Liver metabolite changes in mice treated with metformin versus saline

Mice were given the antidiabetic drug metformin or saline, and livers were collected seven days after treatment. Metformin acts mainly on the liver, where it suppresses glucose production. Proposed mechanisms include inhibition of mitochondrial respiration and activation of AMP-activated protein kinase. Liver extracts were profiled by untargeted liquid chromatography–mass spectrometry in positive ion mode.

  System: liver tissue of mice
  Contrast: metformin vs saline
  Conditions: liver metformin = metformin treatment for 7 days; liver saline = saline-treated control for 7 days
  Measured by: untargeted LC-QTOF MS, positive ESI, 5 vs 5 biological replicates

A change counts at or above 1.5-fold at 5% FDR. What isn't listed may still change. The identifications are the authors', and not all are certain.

Of 33 compounds compared, none was higher and 1 lower in “liver metformin” than in “liver saline”.

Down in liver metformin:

| Name | Fold change |
| --- | --- |
| CAR 2:0 | 2.5-fold |

Acetylcarnitine is lower in livers from metformin-treated mice. Acetylcarnitine buffers mitochondrial acetyl-CoA, so its level links to fatty acid oxidation and the mitochondrial energy state. The replicates of the two groups overlap partly, so this rests on a modest separation.